== Afg2a (AFG2 AAA ATPase homolog A), Rattus norvegicus ==

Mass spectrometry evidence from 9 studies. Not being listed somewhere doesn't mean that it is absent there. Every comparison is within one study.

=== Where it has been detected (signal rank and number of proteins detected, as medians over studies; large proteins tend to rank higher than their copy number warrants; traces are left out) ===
* prostate	rank 250 of 3900 (1 study)
* astrocytes	rank 440 of 3700 (1 study)
* INS-1 cells	rank 1100 of 5000 (1 study)
* ovary	rank 1200 of 2400 (1 study)
* heart	rank 2100 of 5300 (2 studies, 350 to 3800)
* cultured neuronal cells	rank 2300 of 6300 (1 study)
* INS-1E cells	rank 6000 of 10000 (1 study)

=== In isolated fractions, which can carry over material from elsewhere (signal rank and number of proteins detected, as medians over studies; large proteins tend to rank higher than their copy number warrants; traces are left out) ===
* liver, microsomes	rank 820 of 5400 (1 study)